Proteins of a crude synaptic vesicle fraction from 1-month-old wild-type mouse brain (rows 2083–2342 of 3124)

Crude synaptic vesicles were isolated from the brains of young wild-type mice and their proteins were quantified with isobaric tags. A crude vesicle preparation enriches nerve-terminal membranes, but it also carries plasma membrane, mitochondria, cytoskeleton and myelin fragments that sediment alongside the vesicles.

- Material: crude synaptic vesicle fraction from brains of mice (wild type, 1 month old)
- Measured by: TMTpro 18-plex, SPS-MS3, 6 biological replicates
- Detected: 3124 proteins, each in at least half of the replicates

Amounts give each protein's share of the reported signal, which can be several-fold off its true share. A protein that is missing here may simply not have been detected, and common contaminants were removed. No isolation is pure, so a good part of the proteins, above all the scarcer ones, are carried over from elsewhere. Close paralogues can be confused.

| rank | gene name | protein name | amount (ppm) |
| --- | --- | --- | --- |
| 2083 | Ccdc22 | Coiled-coil domain-containing protein 22 | 56 |
| 2084 | Tbcel | Tubulin-specific chaperone cofactor E-like protein | 56 |
| 2085 | Cspg4 | Chondroitin sulfate proteoglycan 4 | 56 |
| 2086 | Arhgef9 | Rho guanine nucleotide exchange factor 9 | 56 |
| 2087 | Abl2 | Tyrosine-protein kinase ABL2 | 56 |
| 2088 | Syt6 | Synaptotagmin-6 | 56 |
| 2089 | Eif4g3 | Eukaryotic translation initiation factor 4 gamma 3 | 56 |
| 2090 | Slc7a2 | Cationic amino acid transporter 2 | 56 |
| 2091 | Glrx5 | Glutaredoxin-related protein 5, mitochondrial | 56 |
| 2092 | Slc25a20 | Mitochondrial carnitine/acylcarnitine carrier protein | 56 |
| 2093 | Mrps22 | Small ribosomal subunit protein mS22 | 56 |
| 2094 | Letmd1 | LETM1 domain-containing protein 1 | 55 |
| 2095 | Pcp4l1 | Purkinje cell protein 4-like protein 1 | 55 |
| 2096 | Naa35 | N-alpha-acetyltransferase 35, NatC auxiliary subunit | 55 |
| 2097 | Atp8a2 | Phospholipid-transporting ATPase IB | 55 |
| 2098 | Daglb | Diacylglycerol lipase-beta | 55 |
| 2099 | Prrt3 | Proline-rich transmembrane protein 3 | 55 |
| 2100 | Cars1 | Cysteine--tRNA ligase, cytoplasmic | 55 |
| 2101 | Prkab2 | 5'-AMP-activated protein kinase subunit beta-2 | 55 |
| 2102 | Scg3 | Secretogranin-3 | 55 |
| 2103 | Clic1 | Chloride intracellular channel protein 1 | 55 |
| 2104 | Cnst | Consortin | 54 |
| 2105 | Arxes2 | Adipocyte-related X-chromosome expressed sequence 2 | 54 |
| 2106 | Fahd1 | Oxaloacetate tautomerase FAHD1, mitochondrial | 54 |
| 2107 | Lyn | Tyrosine-protein kinase Lyn | 54 |
| 2108 | Gyg1 | Glycogenin-1 | 54 |
| 2109 | Camkk2 | Calcium/calmodulin-dependent protein kinase kinase 2 | 54 |
| 2110 | Pdpk1 | 3-phosphoinositide-dependent protein kinase 1 | 54 |
| 2111 | Ssr4 | Translocon-associated protein subunit delta | 54 |
| 2112 | Lmtk3 | Serine/threonine-protein kinase LMTK3 | 54 |
| 2113 | Gnpda2 | Glucosamine-6-phosphate deaminase 2 | 53 |
| 2114 | Grik3 | Glutamate receptor ionotropic, kainate 3 | 53 |
| 2115 | Eml1 | Echinoderm microtubule-associated protein-like 1 | 53 |
| 2116 | Rab9a | Ras-related protein Rab-9A | 53 |
| 2117 | Cdh10 | Cadherin-10 | 53 |
| 2118 | Stk32c | Serine/threonine-protein kinase 32C | 53 |
| 2119 | Scrn3 | Secernin-3 | 53 |
| 2120 | Tceal5 | Transcription elongation factor A protein-like 5 | 53 |
| 2121 | Fah | Fumarylacetoacetase | 53 |
| 2122 | Dhrs4 | Dehydrogenase/reductase SDR family member 4 | 53 |
| 2123 | Gstt1 | Glutathione S-transferase theta-1 | 53 |
| 2124 | Ndufaf1 | Complex I intermediate-associated protein 30, mitochondrial | 53 |
| 2125 | Ctnna3 | Catenin alpha-3 | 53 |
| 2126 | Slc13a5 | Na(+)/citrate cotransporter | 53 |
| 2127 | Rftn2 | Raftlin-2 | 53 |
| 2128 | Tagln2 | Transgelin-2 | 52 |
| 2129 | Atg7 | Ubiquitin-like modifier-activating enzyme ATG7 | 52 |
| 2130 | Acadm | Medium-chain specific acyl-CoA dehydrogenase, mitochondrial | 52 |
| 2131 | Adgrg1 | Adhesion G-protein coupled receptor G1 | 52 |
| 2132 | Srm | Spermidine synthase | 52 |
| 2133 | Adcy8 | Adenylate cyclase type 8 | 52 |
| 2134 | Erbin | Erbin | 52 |
| 2135 | Rbbp9 | Serine hydrolase RBBP9 | 52 |
| 2136 | Eps8 | Epidermal growth factor receptor kinase substrate 8 | 52 |
| 2137 | Cpt1a | Carnitine O-palmitoyltransferase 1, liver isoform | 52 |
| 2138 | Eef1d | Elongation factor 1-delta | 52 |
| 2139 | Smad4 | Mothers against decapentaplegic homolog 4 | 52 |
| 2140 | Tm9sf4 | Transmembrane 9 superfamily member 4 | 52 |
| 2141 | Naa25 | N-alpha-acetyltransferase 25, NatB auxiliary subunit | 52 |
| 2142 | Rpl22l1 | Ribosomal protein eL22-like 1 | 52 |
| 2143 | RO60 | RNA-binding protein Ro60 | 52 |
| 2144 | Lzic | Protein LZIC | 52 |
| 2145 | Apool | MICOS complex subunit Mic27 | 52 |
| 2146 | Bckdha | 2-oxoisovalerate dehydrogenase subunit alpha, mitochondrial | 52 |
| 2147 | Vars1 | Valine--tRNA ligase | 52 |
| 2148 | Ptrh2 | Peptidyl-tRNA hydrolase 2, mitochondrial | 52 |
| 2149 | Rab3gap1 | Rab3 GTPase-activating protein catalytic subunit | 52 |
| 2150 | Chordc1 | Cysteine and histidine-rich domain-containing protein 1 | 52 |
| 2151 | Fabp7 | Fatty acid-binding protein, brain | 51 |
| 2152 | Eif3g | Eukaryotic translation initiation factor 3 subunit G | 51 |
| 2153 | Mrps31 | Small ribosomal subunit protein mS31 | 51 |
| 2154 | Cpt2 | Carnitine O-palmitoyltransferase 2, mitochondrial | 51 |
| 2155 | Clvs1 | Clavesin-1 | 51 |
| 2156 | Rcn1 | Reticulocalbin-1 | 51 |
| 2157 | Trhde | Thyrotropin-releasing hormone-degrading ectoenzyme | 51 |
| 2158 | Stk38l | Serine/threonine-protein kinase 38-like | 51 |
| 2159 | Sec23ip | SEC23-interacting protein | 51 |
| 2160 | Tpd52l1 | Tumor protein D53 | 50 |
| 2161 | Iqsec3 | IQ motif and SEC7 domain-containing protein 3 | 50 |
| 2162 | GOLGA7B | Golgin subfamily A member 7B | 50 |
| 2163 | Itgb1 | Integrin beta-1 | 50 |
| 2164 | Ddx39b | Spliceosome RNA helicase Ddx39b | 50 |
| 2165 | Plpbp | Pyridoxal phosphate homeostasis protein | 50 |
| 2166 | Dgkh | Diacylglycerol kinase eta | 50 |
| 2167 | Mapk3 | Mitogen-activated protein kinase 3 | 50 |
| 2168 | Crk | Adapter molecule crk | 50 |
| 2169 | Mrs2 | Magnesium transporter MRS2 homolog, mitochondrial | 50 |
| 2170 | Ahi1 | Jouberin | 50 |
| 2171 | Spag9 | C-Jun-amino-terminal kinase-interacting protein 4 | 50 |
| 2172 | Cdc42bpa | Serine/threonine-protein kinase MRCK alpha | 50 |
| 2173 | Edil3 | EGF-like repeat and discoidin I-like domain-containing protein 3 | 50 |
| 2174 | Mrpl47 | Large ribosomal subunit protein uL29m | 50 |
| 2175 | Spcs2 | Signal peptidase complex subunit 2 | 50 |
| 2176 | Eif3l | Eukaryotic translation initiation factor 3 subunit L | 50 |
| 2177 | Klc2 | Kinesin light chain 2 | 50 |
| 2178 | Ndufaf3 | NADH dehydrogenase [ubiquinone] 1 alpha subcomplex assembly factor 3 | 50 |
| 2179 | Tns3 | Tensin-3 | 50 |
| 2180 | Osbpl6 | Oxysterol-binding protein-related protein 6 | 49 |
| 2181 | Scn4b | Sodium channel regulatory subunit beta-4 | 49 |
| 2182 | Oxsr1 | Serine/threonine-protein kinase OSR1 | 49 |
| 2183 | Gsg1l | Germ cell-specific gene 1-like protein | 49 |
| 2184 | Ampd3 | AMP deaminase 3 | 49 |
| 2185 | Myo1b | Unconventional myosin-Ib | 49 |
| 2186 | Lrp1b | Low-density lipoprotein receptor-related protein 1B | 49 |
| 2187 | Atp2a3 | Sarcoplasmic/endoplasmic reticulum calcium ATPase 3 | 49 |
| 2188 | Guk1 | Guanylate kinase | 49 |
| 2189 | Vipas39 | Spermatogenesis-defective protein 39 homolog | 49 |
| 2190 | Pld2 | Phospholipase D2 | 49 |
| 2191 | Slc7a5 | Large neutral amino acids transporter small subunit 1 | 49 |
| 2192 | Slc39a6 | Zinc transporter ZIP6 | 49 |
| 2193 | Gjb6 | Gap junction beta-6 protein | 49 |
| 2194 | Nmral1 | NmrA-like family domain-containing protein 1 | 48 |
| 2195 | Q8C3W1 | Uncharacterized protein C1orf198 homolog | 48 |
| 2196 | Bcar1 | Breast cancer anti-estrogen resistance protein 1 | 48 |
| 2197 | Eif3b | Eukaryotic translation initiation factor 3 subunit B | 48 |
| 2198 | Cirbp | Cold-inducible RNA-binding protein | 48 |
| 2199 | Dtx3 | Probable E3 ubiquitin-protein ligase DTX3 | 48 |
| 2200 | Arcn1 | Coatomer subunit delta | 48 |
| 2201 | Pgbd5 | PiggyBac transposable element-derived protein 5 | 48 |
| 2202 | Tsr2 | Pre-rRNA-processing protein TSR2 homolog | 48 |
| 2203 | Pnpt1 | Polyribonucleotide nucleotidyltransferase 1, mitochondrial | 48 |
| 2204 | Pigu | GPI-anchor transamidase component PIGU | 47 |
| 2205 | Mrpl20 | Large ribosomal subunit protein bL20m | 47 |
| 2206 | Xpo7 | Exportin-7 | 47 |
| 2207 | Gabrd | Gamma-aminobutyric acid receptor subunit delta | 47 |
| 2208 | Efnb3 | Ephrin-B3 | 47 |
| 2209 | Il1rap | Interleukin-1 receptor accessory protein | 47 |
| 2210 | Astn2 | Astrotactin-2 | 47 |
| 2211 | Grhpr | Glyoxylate reductase/hydroxypyruvate reductase | 47 |
| 2212 | Nudt9 | ADP-ribose pyrophosphatase, mitochondrial | 47 |
| 2213 | Rin1 | Ras and Rab interactor 1 | 47 |
| 2214 | Lars2 | Probable leucine--tRNA ligase, mitochondrial | 47 |
| 2215 | Agpat4 | 1-acyl-sn-glycerol-3-phosphate acyltransferase delta | 47 |
| 2216 | Kcnd2 | A-type voltage-gated potassium channel KCND2 | 46 |
| 2217 | Ano10 | Anoctamin-10 | 46 |
| 2218 | Pnp | Purine nucleoside phosphorylase | 46 |
| 2219 | Arhgef10 | Rho guanine nucleotide exchange factor 10 | 46 |
| 2220 | Katnal1 | Katanin p60 ATPase-containing subunit A-like 1 | 46 |
| 2221 | Mrps11 | Small ribosomal subunit protein uS11m | 46 |
| 2222 | Anln | Anillin | 46 |
| 2223 | Gabra3 | Gamma-aminobutyric acid receptor subunit alpha-3 | 46 |
| 2224 | Mydgf | Myeloid-derived growth factor | 46 |
| 2225 | Mtss2 | Protein MTSS 2 | 46 |
| 2226 | Spryd4 | SPRY domain-containing protein 4 | 46 |
| 2227 | Dcun1d1 | DCN1-like protein 1 | 46 |
| 2228 | Slc43a2 | Large neutral amino acids transporter small subunit 4 | 46 |
| 2229 | Ablim3 | Actin-binding LIM protein 3 | 46 |
| 2230 | Gart | Trifunctional purine biosynthetic protein adenosine-3 | 46 |
| 2231 | Igsf9b | Protein turtle homolog B | 46 |
| 2232 | Prodh | Proline dehydrogenase 1, mitochondrial | 46 |
| 2233 | Gga3 | ADP-ribosylation factor-binding protein GGA3 | 46 |
| 2234 | Clpx | ATP-dependent clpX-like chaperone, mitochondrial | 45 |
| 2235 | Slc35g2 | Solute carrier family 35 member G2 | 45 |
| 2236 | Aip | AH receptor-interacting protein | 45 |
| 2237 | Shisa6 | Protein shisa-6 | 45 |
| 2238 | Abi2 | Abl interactor 2 | 45 |
| 2239 | Pde4d | 3',5'-cyclic-AMP phosphodiesterase 4D | 45 |
| 2240 | Mark3 | MAP/microtubule affinity-regulating kinase 3 | 45 |
| 2241 | Armc8 | Armadillo repeat-containing protein 8 | 45 |
| 2242 | Nck2 | Cytoplasmic protein NCK2 | 45 |
| 2243 | Vps37c | Vacuolar protein sorting-associated protein 37C | 45 |
| 2244 | Necap2 | Adaptin ear-binding coat-associated protein 2 | 45 |
| 2245 | Kcnip3 | Calsenilin | 45 |
| 2246 | Tfam | Transcription factor A, mitochondrial | 44 |
| 2247 | Eif2s1 | Eukaryotic translation initiation factor 2 subunit 1 | 44 |
| 2248 | Rims2 | Regulating synaptic membrane exocytosis protein 2 | 44 |
| 2249 | Shmt2 | Serine hydroxymethyltransferase, mitochondrial | 44 |
| 2250 | Tomm22 | Mitochondrial import receptor subunit TOM22 homolog | 44 |
| 2251 | Rgs8 | Regulator of G-protein signaling 8 | 44 |
| 2252 | Ptcd3 | Small ribosomal subunit protein mS39 | 44 |
| 2253 | Lrrfip1 | Leucine-rich repeat flightless-interacting protein 1 | 44 |
| 2254 | Vps11 | Vacuolar protein sorting-associated protein 11 homolog | 44 |
| 2255 | Cyp20a1 | Cytochrome P450 20A1 | 44 |
| 2256 | Wdr37 | WD repeat-containing protein 37 | 44 |
| 2257 | Ndel1 | Nuclear distribution protein nudE-like 1 | 44 |
| 2258 | Tmem35a | Novel acetylcholine receptor chaperone | 44 |
| 2259 | Coa3 | Cytochrome c oxidase assembly factor 3 homolog, mitochondrial | 44 |
| 2260 | Golm2 | Protein GOLM2 | 44 |
| 2261 | Txnrd1 | Thioredoxin reductase 1, cytoplasmic | 44 |
| 2262 | Rasgrf1 | Ras-specific guanine nucleotide-releasing factor 1 | 44 |
| 2263 | Mrps23 | Small ribosomal subunit protein mS23 | 44 |
| 2264 | F3 | Tissue factor | 43 |
| 2265 | Gprc5b | G-protein coupled receptor family C group 5 member B | 43 |
| 2266 | Dnajc16 | DnaJ homolog subfamily C member 16 | 43 |
| 2267 | Phactr1 | Phosphatase and actin regulator 1 | 43 |
| 2268 | Atp6v1g1 | V-type proton ATPase subunit G 1 | 43 |
| 2269 | Lrrc8d | Volume-regulated anion channel subunit LRRC8D | 43 |
| 2270 | Pak5 | Serine/threonine-protein kinase PAK 5 | 43 |
| 2271 | Snx32 | Sorting nexin-32 | 43 |
| 2272 | Camsap1 | Calmodulin-regulated spectrin-associated protein 1 | 43 |
| 2273 | Rasgrp2 | RAS guanyl-releasing protein 2 | 43 |
| 2274 | Gfra2 | GDNF family receptor alpha-2 | 43 |
| 2275 | Atp5pf | ATP synthase peripheral stalk subunit F6, mitochondrial | 43 |
| 2276 | Pacsin3 | Protein kinase C and casein kinase II substrate protein 3 | 43 |
| 2277 | Mb21d2 | Nucleotidyltransferase MB21D2 | 43 |
| 2278 | Slitrk5 | SLIT and NTRK-like protein 5 | 43 |
| 2279 | Sorcs2 | VPS10 domain-containing receptor SorCS2 | 43 |
| 2280 | Osbpl2 | Oxysterol-binding protein-related protein 2 | 43 |
| 2281 | Chrm1 | Muscarinic acetylcholine receptor M1 | 43 |
| 2282 | Tigar | Fructose-2,6-bisphosphatase TIGAR | 42 |
| 2283 | Psd | PH and SEC7 domain-containing protein 1 | 42 |
| 2284 | Podxl2 | Podocalyxin-like protein 2 | 42 |
| 2285 | Asph | Aspartyl/asparaginyl beta-hydroxylase | 42 |
| 2286 | Bag4 | BAG family molecular chaperone regulator 4 | 42 |
| 2287 | Tsn | Translin | 42 |
| 2288 | Carmil1 | F-actin-uncapping protein LRRC16A | 42 |
| 2289 | Dnajc3 | DnaJ homolog subfamily C member 3 | 42 |
| 2290 | Agps | Alkyldihydroxyacetonephosphate synthase, peroxisomal | 42 |
| 2291 | Cldn10 | Claudin-10 | 42 |
| 2292 | Tenm1 | Teneurin-1 | 42 |
| 2293 | Lrfn4 | Leucine-rich repeat and fibronectin type-III domain-containing protein 4 | 42 |
| 2294 | Nrdc | Nardilysin | 42 |
| 2295 | Eif4e | Eukaryotic translation initiation factor 4E | 42 |
| 2296 | Slc38a2 | Sodium-coupled neutral amino acid symporter 2 | 42 |
| 2297 | Cpne7 | Copine-7 | 42 |
| 2298 | Eml2 | Echinoderm microtubule-associated protein-like 2 | 42 |
| 2299 | Nek7 | Serine/threonine-protein kinase Nek7 | 42 |
| 2300 | Stx5 | Syntaxin-5 | 42 |
| 2301 | Opalin | Opalin | 42 |
| 2302 | Arl1 | ADP-ribosylation factor-like protein 1 | 42 |
| 2303 | Nudt2 | Bis(5'-nucleosyl)-tetraphosphatase [asymmetrical] | 41 |
| 2304 | Psmd9 | 26S proteasome non-ATPase regulatory subunit 9 | 41 |
| 2305 | Scn1a | Sodium channel protein type 1 subunit alpha | 41 |
| 2306 | Trappc12 | Trafficking protein particle complex subunit 12 | 41 |
| 2307 | Naca | Nascent polypeptide-associated complex subunit alpha, muscle-specific form | 41 |
| 2308 | Cdkl5 | Cyclin-dependent kinase-like 5 | 41 |
| 2309 | Snap29 | Synaptosomal-associated protein 29 | 41 |
| 2310 | Zdhhc5 | Palmitoyltransferase ZDHHC5 | 41 |
| 2311 | Dap3 | Small ribosomal subunit protein mS29 | 41 |
| 2312 | Apeh | Acylamino-acid-releasing enzyme | 41 |
| 2313 | Cryzl2 | Quinone oxidoreductase-like protein 2 | 41 |
| 2314 | Brinp2 | BMP/retinoic acid-inducible neural-specific protein 2 | 41 |
| 2315 | Entpd1 | Ectonucleoside triphosphate diphosphohydrolase 1 | 41 |
| 2316 | Aimp2 | Aminoacyl tRNA synthase complex-interacting multifunctional protein 2 | 41 |
| 2317 | Trappc14 | Trafficking protein particle complex subunit 14 | 41 |
| 2318 | Ankfy1 | Rabankyrin-5 | 41 |
| 2319 | Acyp1 | Acylphosphatase-1 | 41 |
| 2320 | Aarsd1 | Alanyl-tRNA editing protein Aarsd1 | 40 |
| 2321 | Flad1 | FAD synthase | 40 |
| 2322 | Ppp2r2c | Serine/threonine-protein phosphatase 2A 55 kDa regulatory subunit B gamma isoform | 40 |
| 2323 | Jam3 | Junctional adhesion molecule C | 40 |
| 2324 | Tnik | Traf2 and NCK-interacting protein kinase | 40 |
| 2325 | Psmd5 | 26S proteasome non-ATPase regulatory subunit 5 | 40 |
| 2326 | Dop1a | Protein DOP1A | 40 |
| 2327 | Zwint | Outer kinetochore KNL1 complex subunit ZWINT | 40 |
| 2328 | Asphd2 | Aspartate beta-hydroxylase domain-containing protein 2 | 40 |
| 2329 | Ggct | Gamma-glutamylcyclotransferase | 40 |
| 2330 | Ilvbl | 2-hydroxyacyl-CoA lyase 2 | 40 |
| 2331 | Shisa9 | Protein shisa-9 | 40 |
| 2332 | Prrc1 | Protein PRRC1 | 40 |
| 2333 | Kirrel3 | Kin of IRRE-like protein 3 | 40 |
| 2334 | Appl1 | DCC-interacting protein 13-alpha | 39 |
| 2335 | Nlrx1 | NLR family member X1 | 39 |
| 2336 | Olfm3 | Noelin-3 | 39 |
| 2337 | Abhd17a | Alpha/beta hydrolase domain-containing protein 17A | 39 |
| 2338 | Mcee | Methylmalonyl-CoA epimerase, mitochondrial | 39 |
| 2339 | Akt3 | RAC-gamma serine/threonine-protein kinase | 39 |
| 2340 | Bltp3b | Bridge-like lipid transfer protein family member 3B | 39 |
| 2341 | Cope | Coatomer subunit epsilon | 39 |
| 2342 | Acss1 | Acetyl-coenzyme A synthetase 2-like, mitochondrial | 39 |